# HEL-213 – Epididymis luminal protein 213 in Homo sapiens

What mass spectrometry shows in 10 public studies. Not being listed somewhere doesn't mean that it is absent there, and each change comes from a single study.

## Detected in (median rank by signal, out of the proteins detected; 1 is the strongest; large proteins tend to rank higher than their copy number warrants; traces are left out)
* thrombus; #51 of 2300 (1 study)
* nasal mucosa; #33 of 860 (1 study)
* intervertebral disc; #57 of 1400 (1 study)
* macrophages; #170 of 3900 (1 study)
* skeletal muscle interstitial fluid; #84 of 380 (1 study)
* meninges; #250 of 2400 (1 study)
* leukocytes; #170 of 880 (1 study)
* meningioma; #280 of 2100 (1 study)

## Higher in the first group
* acinar cell carcinoma vs normal — formalin-fixed paraffin-embedded pancreas tissue from people — 2.4× (n=9)
* pancreatoblastoma vs normal — formalin-fixed paraffin-embedded pancreas tissue from people — 2× (n=9)
* pancreatic ductal adenocarcinoma vs normal — formalin-fixed paraffin-embedded pancreas tissue from people — 3.4× (n=9)

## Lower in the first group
* primary colorectal cancer tumour vs normal colon tissue — formalin-fixed paraffin-embedded tissue from colorectal cancer patients — 1.6× (n=16)
* M2a vs M1 polarization, both in 2D culture — human macrophages cultured on type I collagen — 3.5× (n=2)
* psoriatic lesional skin vs healthy skin — skin biopsies of human volunteers and psoriasis patients — 2.4× (n=5)